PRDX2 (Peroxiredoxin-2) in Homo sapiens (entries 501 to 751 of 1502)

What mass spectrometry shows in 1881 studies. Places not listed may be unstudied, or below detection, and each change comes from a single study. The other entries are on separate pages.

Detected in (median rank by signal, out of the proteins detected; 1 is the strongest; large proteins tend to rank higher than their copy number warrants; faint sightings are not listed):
* MIA PaCa-2 cells [#270 of 5000 (12 studies, middle half 170 to 340)]
* endometrial stromal cells [#140 of 1300 (1 study)]
* epidermis of skin equivalent [#230 of 3700 (1 study)]
* small intestine epithelium [#110 of 890 (1 study)]
* SK-OV-3 cells [#220 of 3400 (6 studies, 100 to 610)]
* aortic endothelial cells [#300 of 6100 (2 studies, 280 to 330)]
* GSC456 glioblastoma stem cells [#320 of 7000 (1 study)]
* LNCaP-abl cells [#170 of 1900 (1 study)]
* PEER cells [#220 of 3400 (1 study)]
* OCI-AML3 cells [#260 of 4300 (3 studies, 230 to 280)]
* liver perfusate [#51 of 170 (1 study)]
* tear fluid [#180 of 2100 (8 studies, middle half 160 to 250)]
* mammary gland [#120 of 950 (1 study)]
* adipose tissue mast cells [#220 of 3000 (1 study)]
* cholangiocytes [#340 of 7500 (1 study)]
* carotid atherosclerotic plaque [#220 of 3000 (2 studies, 100 to 340)]
* cartilage [#100 of 620 (1 study)]
* umbilical cord blood [#190 of 2200 (1 study)]
* HT-29 cells [#340 of 7100 (6 studies, 27 to 2100)]
* HCC1937 cells [#260 of 4100 (1 study)]
* left atrial appendage [#190 of 2200 (1 study)]
* OE19 cells [#230 of 3200 (1 study)]
* hepatocytes [#240 of 3500 (7 studies, 74 to 620)]
* HFF-1 cells (Homo sapiens with Human betaherpesvirus 5) [#290 of 5100 (1 study)]
* parietal cortex [#250 of 3700 (1 study)]
* 3D intestinal model [#140 of 1100 (1 study)]
* Jurkat cells [#280 of 4400 (19 studies, middle half 170 to 350)]
* olfactory neuroepithelial cells [#230 of 2900 (1 study)]
* bone marrow mesenchymal stromal cells [#290 of 4800 (2 studies, 270 to 320)]
* distal colon [#170 of 1600 (1 study)]
* glomerulus [#170 of 1600 (6 studies, 72 to 200)]
* proximal colon [#170 of 1600 (1 study)]
* lymph [#68 of 250 (1 study)]
* SUP-T1 cells [#220 of 2700 (2 studies, 180 to 270)]
* H292 cells [#180 of 1700 (1 study)]
* MCF7-TR cells [#150 of 1300 (1 study)]
* intrahepatic cholangiocarcinoma cell lines [#220 of 2700 (1 study)]
* HFF-1 cells (Homo sapiens with Monkeypox virus) [#240 of 3000 (1 study)]
* iPSC-derived neuronal cells [#380 of 7600 (1 study)]
* pericytes [#350 of 6500 (1 study)]
* T24 cells [#240 of 3000 (3 studies, 210 to 700)]
* lymphoma cell lines [#420 of 9100 (1 study)]
* keratinocytes [#280 of 4100 (6 studies, 200 to 320)]
* fingerprint skin [#33 of 57 (1 study)]
* hCMEC/D3 cells [#330 of 5500 (2 studies, 200 to 460)]
* melanoma tumor [#230 of 2700 (1 study)]
* premotor cortex [#270 of 3700 (1 study)]
* iPSC-derived microglia [#300 of 4800 (4 studies, 180 to 540)]
* OKF6/TERT1 cells [#280 of 4100 (1 study)]
* 1321N1 cells [#460 of 11000 (1 study)]
* organotypic epidermis [#360 of 6700 (1 study)]
* lymph node perfusate [#170 of 1500 (1 study)]
* cardiac fibroblasts [#250 of 3200 (2 studies, 120 to 390)]
* SiHa cells [#170 of 1400 (1 study)]
* MDA-MB-231 cells [#290 of 4200 (39 studies, middle half 220 to 470)]
* Huh7 cells (Homo sapiens with Severe acute respiratory syndrome coronavirus 2) [#350 of 5900 (2 studies, 270 to 420)]
* Huh-7 Lunet cells [#240 of 2700 (1 study)]
* NUGC cells [#220 of 2200 (1 study)]
* MKN45 cells [#230 of 2400 (1 study)]
* AGS cells [#340 of 5300 (3 studies, 280 to 350)]
* pancreatic cancer cells [#370 of 6300 (3 studies, 120 to 2000)]
* pheochromocytoma cells [#280 of 3600 (1 study)]
* BT-20 cells [#360 of 6000 (2 studies, 210 to 520)]
* ALL-SIL cells [#270 of 3300 (1 study)]
* BJ fibroblasts [#230 of 2500 (1 study)]
* kidney perfusate [#83 of 310 (1 study)]
* endothelial colony forming cells [#430 of 8300 (1 study)]
* skin fibroblasts [#300 of 3900 (10 studies, middle half 250 to 350)]
* follicular fluid [#150 of 980 (1 study)]
* fibroblasts (Homo sapiens with human cytomegalovirus) [#380 of 6600 (1 study)]
* bronchial epithelial cells [#290 of 3700 (3 studies, 230 to 340)]
* tear fluid and conjunctival cells [#160 of 1100 (1 study)]
* dermal lymphatic endothelial cells [#330 of 4600 (1 study)]
* cancer-associated fibroblasts [#400 of 6700 (2 studies, 180 to 610)]
* epidermis [#180 of 1400 (6 studies, 28 to 380)]
* chronic lymphocytic leukemia cells [#300 of 3800 (3 studies, 220 to 600)]
* cervix [#100 of 460 (1 study)]
* LPS141 cells [#400 of 6600 (1 study)]
* TIG-3 cells [#400 of 6700 (1 study)]
* Caco-2 cells (Homo sapiens with Severe acute respiratory syndrome coronavirus 2) [#350 of 5100 (4 studies, 180 to 460)]
* kidney tubulointerstitium [#400 of 6800 (1 study)]
* skeletal muscle interstitial fluid [#96 of 380 (1 study)]
* air-liquid interface bronchial epithelial cultures (Homo sapiens with Rhinovirus C) [#220 of 1900 (1 study)]
* OSU-CLL cells [#140 of 840 (1 study)]
* Hs 766T cells [#240 of 2400 (2 studies)]
* DKFZ-BT66 cells [#370 of 5700 (1 study)]
* maternal-fetal contact region [#170 of 1200 (1 study)]
* SD-1 cells [#380 of 5700 (1 study)]
* AsPC-1 cells [#320 of 4000 (3 studies, 220 to 640)]
* oocytes [#220 of 1900 (1 study)]
* MelJuso cells [#290 of 3400 (1 study)]
* duodenum [#180 of 1300 (2 studies, 64 to 300)]
* articular cartilage [#130 of 630 (3 studies, 90 to 290)]
* mesenchymal stem cells [#350 of 4800 (4 studies, 200 to 2200)]
* C-33 A cells [#190 of 1400 (1 study)]
* HFFF2 cells [#420 of 6700 (1 study)]
* bone marrow stromal cells [#270 of 2800 (2 studies, 160 to 380)]
* Huh7 cells (Homo sapiens with MERS coronavirus) [#420 of 6900 (1 study)]
* HFE cells [#210 of 1700 (1 study)]
* hematopoietic stem cells [#300 of 3500 (1 study)]
* ARPE-19 cells [#420 of 6600 (2 studies, 130 to 710)]
* temporal cortex [#360 of 4800 (2 studies, 260 to 460)]
* SET-2 cells [#400 of 5900 (1 study)]
* epidermal keratinocytes [#280 of 2900 (3 studies, 150 to 1300)]
* THP-1 cells [#350 of 4400 (17 studies, middle half 250 to 440)]
* MCF7 and T47D cells [#450 of 7400 (1 study)]
* MDA-MB-415 cells [#340 of 4000 (1 study)]
* dental pulp [#160 of 870 (1 study)]
* IMR-90 cells [#460 of 7500 (1 study)]
* dermal fibroblasts [#390 of 5300 (10 studies, middle half 220 to 500)]
* HEL92.1.7 cells [#410 of 5800 (1 study)]
* outer annulus fibrosus [#210 of 1500 (1 study)]
* astrocytes (Homo sapiens with Severe acute respiratory syndrome coronavirus 2) [#400 of 5600 (1 study)]
* HaCaT cells (Homo sapiens with Human alphaherpesvirus 1) [#410 of 5800 (1 study)]
* pancreatic stellate cells [#280 of 2600 (2 studies, 230 to 320)]
* HMC3 cells [#480 of 8200 (1 study)]
* upper respiratory tract swabs (Homo sapiens with Severe acute respiratory syndrome coronavirus 2) [#190 of 1200 (1 study)]
* THP-1 macrophages [#310 of 3200 (11 studies, middle half 220 to 370)]
* HaCaT cells [#260 of 2300 (10 studies, middle half 160 to 290)]
* temporal artery [#350 of 4200 (1 study)]
* peritoneum [#98 of 320 (1 study)]
* hepatocyte spheroids [#310 of 3200 (3 studies, 270 to 340)]
* MOLT-4 cells [#410 of 5600 (2 studies, 220 to 600)]
* oral squamous cell carcinoma tissue [#230 of 1700 (1 study)]
* HPAC cells [#270 of 2400 (3 studies, 260 to 390)]
* cerebral thrombus [#130 of 530 (1 study)]
* skin-derived mast cells [#350 of 4100 (1 study)]
* Expi293F cells [#320 of 3400 (1 study)]
* iPS cells [#320 of 3400 (5 studies, 180 to 340)]
* SQ20B cells [#320 of 3200 (1 study)]
* pancreatic tumor epithelium [#320 of 3200 (1 study)]
* N/TERT keratinocytes [#390 of 4700 (1 study)]
* placenta barrier model [#480 of 7000 (1 study)]
* MOLT-16 cells [#330 of 3400 (1 study)]
* SNU-C5 cells (Homo sapiens with Escherichia coli) [#550 of 9100 (1 study)]
* foreskin fibroblasts [#320 of 3000 (3 studies, 230 to 1900)]
* UPMD2 cells [#320 of 3200 (1 study)]
* SNU-C5 cells [#520 of 8000 (1 study)]
* HLE-B3 cells [#390 of 4600 (1 study)]
* RS4;11 cells [#440 of 5800 (1 study)]
* Calu-3 cells (Homo sapiens with Severe acute respiratory syndrome coronavirus 2) [#500 of 7400 (4 studies, 94 to 960)]
* iPSC-derived macrophages [#390 of 4500 (4 studies, 250 to 440)]
* MO3.13 cells [#250 of 1800 (4 studies, 69 to 410)]
* C1R cells [#280 of 2200 (1 study)]
* HK-2 cells [#400 of 4600 (2 studies, 390 to 420)]
* MEL202 R625G-DEG cells [#530 of 7900 (1 study)]
* EGI-1 cells [#450 of 5800 (1 study)]
* DU145 cells [#470 of 6200 (2 studies, 430 to 510)]
* mitral valve [#260 of 1900 (2 studies, 130 to 390)]
* dermal interstitial fluid [#220 of 1300 (1 study)]
* gingival fibroblasts (Homo sapiens with Human alphaherpesvirus 1) [#430 of 5200 (1 study)]
* UPMM2 cells [#330 of 3000 (1 study)]
* menstrual blood-derived mesenchymal stem cells [#220 of 1300 (1 study)]
* BLM cells [#540 of 7700 (1 study)]
* synovial fluid [#110 of 310 (1 study)]
* MFM223 and MDA-MB-231 cells [#510 of 6900 (1 study)]
* stem cell-derived cerebral organoids [#460 of 5600 (1 study)]
* bronchoalveolar lavage fluid [#260 of 1800 (5 studies, 190 to 480)]
* SCC61 cells [#350 of 3300 (1 study)]
* astrocytes (Homo sapiens with Human immunodeficiency virus 1 with Severe acute respiratory syndrome coronavirus 2) [#460 of 5600 (1 study)]
* coronary artery [#180 of 880 (1 study)]
* WM-266-4 cells [#310 of 2500 (1 study)]
* THP-1 cells (Homo sapiens with Semliki Forest virus) [#440 of 4900 (1 study)]
* bone marrow leukemic blasts [#300 of 2200 (1 study)]
* BEAS-2B cells [#320 of 2500 (3 studies, 160 to 2100)]
* KMS-34 cells [#440 of 4700 (1 study)]
* ES-2 cells [#450 of 4800 (1 study)]
* RT-112 cells [#330 of 2600 (2 studies, 100 to 560)]
* DAOY cells [#500 of 5900 (2 studies, 120 to 880)]
* H1944 cells [#330 of 2700 (1 study)]
* Tig120 fibroblasts [#380 of 3500 (1 study)]
* CCRF-CEM cells [#390 of 3600 (1 study)]
* 92-1 cells [#360 of 2900 (1 study)]
* THP-1 cells (Homo sapiens with Mycobacterium marinum) [#360 of 3100 (1 study)]
* myoblasts (Homo sapiens with Zika virus) [#380 of 3300 (1 study)]
* GP2d cells [#520 of 6200 (1 study)]
* UPMM3 cells [#380 of 3200 (1 study)]
* WPMY-1 cells [#370 of 3100 (1 study)]
* SK-MEL-239 cells [#460 of 4700 (1 study)]
* uterosacral ligament [#200 of 870 (1 study)]
* BT12 cells [#320 of 2400 (1 study)]
* HPDE cells [#340 of 2500 (1 study)]
* medulla-derived Silk-Ovarioids [#160 of 580 (1 study)]
* RD cells [#590 of 7700 (2 studies, 160 to 1000)]
* CHME3 cells [#420 of 3800 (1 study)]
* THP-1 macrophages (Homo sapiens with Vaccinia virus) [#580 of 7200 (1 study)]
* OE33 cells [#460 of 4600 (2 studies, 220 to 700)]
* sperm [#350 of 2600 (9 studies, middle half 300 to 390)]
* 451Lu cells [#430 of 4000 (1 study)]
* spleen [#390 of 3200 (1 study)]
* breast milk [#150 of 460 (1 study)]
* sputum [#260 of 1400 (4 studies, 31 to 320)]
* bone marrow mesenchymal progenitor cells [#410 of 3500 (1 study)]
* gastric tumor tissue immune cells [#280 of 1600 (1 study)]
* tubulointerstitium [#250 of 1300 (1 study)]
* U-937 cells [#490 of 4900 (7 studies, 280 to 940)]
* HBEC3-KT cells [#480 of 4600 (1 study)]
* cortex-derived Silk-Ovarioids [#170 of 580 (1 study)]
* SCC-25 cells [#400 of 3300 (1 study)]
* WM239A cells [#600 of 7200 (1 study)]
* U2OS cells [#500 of 4800 (20 studies, middle half 300 to 720)]
* low-grade serous ovarian cancer cells [#420 of 3400 (1 study)]
* 3D bone model [#420 of 3300 (1 study)]
* pleura [#540 of 5500 (1 study)]
* iPSC-derived cardioids [#490 of 4600 (1 study)]
* jejunum [#94 of 160 (1 study)]
* NB4 cells [#510 of 4900 (2 studies, 490 to 540)]
* Hs 578T cells [#560 of 5800 (1 study)]
* A1847 cells [#490 of 4400 (1 study)]
* HFFF-TERT fibroblasts [#610 of 6900 (2 studies, 220 to 1000)]
* occipital artery [#480 of 4200 (1 study)]
* OV231 cells [#630 of 7200 (1 study)]
* 786-O cells [#300 of 1600 (3 studies, 94 to 460)]
* PL45 cells [#370 of 2500 (1 study)]
* SGBS preadipocytes [#380 of 2600 (1 study)]
* hTERT-BJ-5ta fibroblasts [#360 of 2300 (1 study)]
* MRC-5 cells [#440 of 3500 (3 studies, 370 to 590)]
* Huh7 cells (Homo sapiens with SARS coronavirus) [#600 of 6500 (1 study)]
* kidney tubular epithelial cells [#720 of 9200 (1 study)]
* saliva [#210 of 750 (12 studies, middle half 160 to 250)]
* HPAF-II cells [#390 of 2700 (3 studies, 95 to 420)]
* CHLA-266 cells [#400 of 2700 (1 study)]
* SUM159PT cells [#560 of 5600 (6 studies, 160 to 3500)]
* RPTEC/TERT1 cells [#440 of 3300 (2 studies, 420 to 460)]
* H1975 cells [#420 of 3000 (1 study)]
* prostate cancer cells [#520 of 4500 (4 studies, 27 to 1600)]
* buccal epithelial cells [#160 of 440 (1 study)]
* HFFF-TERT fibroblasts (Homo sapiens with Vaccinia virus) [#650 of 6900 (2 studies, 240 to 1100)]
* SUIT-2 cells [#370 of 2300 (2 studies, 300 to 450)]
* embryo [#270 of 1200 (1 study)]
* NCM460 cells [#290 of 1300 (1 study)]
* saliva (microbial community with Homo sapiens) [#280 of 1200 (2 studies, 240 to 320)]
* tumor-associated macrophages [#540 of 4700 (2 studies, 260 to 810)]
* luminal progenitor cells [#600 of 5800 (1 study)]
* embryoid bodies [#670 of 7200 (1 study)]
* aqueous humor [#220 of 740 (6 studies, 140 to 330)]
* WM989-A6-G3 cells [#130 of 280 (1 study)]
* skeletal muscle myotubes [#460 of 3400 (2 studies, 220 to 710)]
* pancreatic tumor stroma [#350 of 1900 (1 study)]
* HSB-2 cells [#460 of 3300 (1 study)]
* peripheral blood leukocytes [#510 of 4100 (1 study)]
* epithelial cells [#430 of 2900 (1 study)]
* exhaled breath condensate (Homo sapiens with Mycobacterium tuberculosis) [#130 of 240 (1 study)]
* HFE145 cells [#400 of 2400 (1 study)]
* HGEK-16 gingival keratinocytes (Homo sapiens with Aggregatibacter actinomycetemcomitans) [#470 of 3300 (1 study)]
* HPNE cells [#580 of 4900 (1 study)]
* Huh7 cells (Homo sapiens with Zika virus) [#350 of 1800 (1 study)]
* bile duct [#430 of 2800 (2 studies, 68 to 800)]
* myoblasts [#430 of 2700 (2 studies, 390 to 480)]
* Calu-3 cells [#720 of 7400 (2 studies, 400 to 1000)]
* fibroblasts [#640 of 5700 (6 studies, 280 to 1100)]